== Phospholipid changes in gemcitabine-resistant versus parental human Panc1 pancreatic cancer cells ==

Gemcitabine is a nucleoside analogue that blocks DNA synthesis and is a mainstay of pancreatic cancer chemotherapy. A resistant derivative of the Panc1 pancreatic ductal adenocarcinoma line was selected by about 12 weeks of escalating gemcitabine exposure up to 150 nM and compared with the parental cells. Polar lipids were profiled by untargeted reversed-phase LC-MS in negative ion mode and normalised to cellular protein.

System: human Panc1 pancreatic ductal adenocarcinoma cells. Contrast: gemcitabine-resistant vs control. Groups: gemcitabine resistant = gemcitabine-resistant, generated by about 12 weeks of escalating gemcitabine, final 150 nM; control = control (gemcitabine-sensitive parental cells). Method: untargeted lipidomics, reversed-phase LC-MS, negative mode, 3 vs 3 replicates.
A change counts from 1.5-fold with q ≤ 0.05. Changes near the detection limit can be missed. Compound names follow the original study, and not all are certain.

Of 197 compounds tested, 31 were higher and 34 lower in “gemcitabine resistant” than in “control”.

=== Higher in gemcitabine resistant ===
Metabolite	Factor	Same direction in	q
PG 18:1_20:3	6.5-fold	3/3	0.006
CL 16:1_16:1_16:1_18:1	4.7-fold	3/3	0.001
PG 18:1_20:4	3.7-fold	3/3	0.006
PE 14:0_16:1	3.3-fold	3/3	0.008
PG 18:1_18:2	3.2-fold	3/3	0.003
PG 18:1_20:2	3-fold	3/3	0.006
PS 16:1_18:1	2.9-fold	3/3	0.008
PC 16:1_16:1	2.8-fold	3/3	0.01
PG 14:0_18:1	2.8-fold	3/3	0.007
PE 14:0_16:0	2.7-fold	3/3	0.007
PE 16:1_16:1	2.7-fold	3/3	0.01
PS 16:0_16:1	2.6-fold	3/3	0.01
PE O-18:2_16:1	2.5-fold	3/3	0.007
PC 14:0_16:1	2.4-fold	3/3	0.02
PE 16:1_18:2	2.4-fold	3/3	0.02
PE O-16:1_16:0	2.3-fold	3/3	0.006
PC 16:1_18:2	2.3-fold	3/3	0.02
CL 16:1_18:1_16:1_18:1	2.3-fold	3/3	0.006
PS 16:0_16:0	2.1-fold	3/3	0.03
PC O-18:2_16:1	2.1-fold	3/3	0.05
PE O-18:2_18:1	2.1-fold	3/3	0.01
PC O-16:1_18:2	2.1-fold	3/3	0.01
PE 16:1_18:1	2-fold	3/3	0.01
PE 16:0_16:1	2-fold	3/3	0.01
PE O-16:1_16:1	1.9-fold	3/3	0.03
PE O-18:2_20:1	1.9-fold	3/3	0.02
PE O-18:2_22:1	1.9-fold	3/3	0.03
PE O-16:1_22:3	1.8-fold	3/3	0.02
PE O-18:2_22:3	1.7-fold	3/3	0.03
PE 16:0_18:1	1.7-fold	3/3	0.03
PE O-18:2_22:2	1.6-fold	3/3	0.05

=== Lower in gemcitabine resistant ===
Compound	Factor	Same direction in	q
PE O-18:1_22:5	5.4-fold	3/3	0.002
PE O-18:1_24:6	4-fold	3/3	0.006
PE O-18:1_22:6	3.6-fold	3/3	0.006
PE O-18:1_24:5	3.2-fold	3/3	0.006
PC 18:0_22:6	3.1-fold	3/3	0.006
PE 24:0_18:1	2.8-fold	3/3	0.006
PC 18:1_24:6	2.7-fold	3/3	0.008
PE O-16:1_22:5	2.7-fold	3/3	0.007
PC 18:0_20:4	2.6-fold	3/3	0.01
PC 18:1_24:5	2.6-fold	3/3	0.006
CL 18:1_18:1_18:1_18:1	2.6-fold	3/3	0.009
PC 18:1_22:6	2.5-fold	3/3	0.008
PE O-20:1_22:6	2.5-fold	3/3	0.01
PC O-16:0_20:4	2.3-fold	3/3	0.02
PC 16:0_22:6	2.3-fold	3/3	0.02
PC O-18:1_24:5	2.2-fold	3/3	0.02
PC O-16:0_24:6	2.1-fold	3/3	0.03
PE O-18:1_20:4	2.1-fold	3/3	0.01
PE O-16:1_24:6	2.1-fold	3/3	0.03
PE 18:0_24:5	2-fold	3/3	0.03
PC 42:6	2-fold	3/3	0.04
PS 18:0_22:6	2-fold	3/3	0.01
PC O-18:0_16:0	2-fold	3/3	0.03
PE O-17:1_20:4	1.9-fold	3/3	0.02
PC O-18:0_24:5	1.9-fold	3/3	0.03
PC 18:1_24:3	1.9-fold	3/3	0.02
PE O-18:2_24:5	1.9-fold	3/3	0.04
PC 18:0_22:5	1.9-fold	3/3	0.04
PE O-20:1_20:4	1.8-fold	3/3	0.04
PC O-16:0_24:5	1.8-fold	3/3	0.04
PC O-16:1_22:4	1.7-fold	3/3	0.04
PC O-18:1_24:4	1.6-fold	3/3	0.04
PC 16:0_18:0	1.6-fold	3/3	0.05
PC 18:0_18:1	1.5-fold	3/3	0.04

Many species built from shorter saturated and monounsaturated chains (14:0, 16:0, 16:1), the main products of de novo fatty acid synthesis and desaturation, rise in the resistant cells, together with several phosphatidylglycerols, including some with 20:3 and 20:4 chains. Species carrying very long polyunsaturated chains such as 22:6 and 24:5–24:6, including many ether-linked PE, fall. Because the resistant line came from months of selection, some differences may reflect clonal selection rather than a direct response to the drug.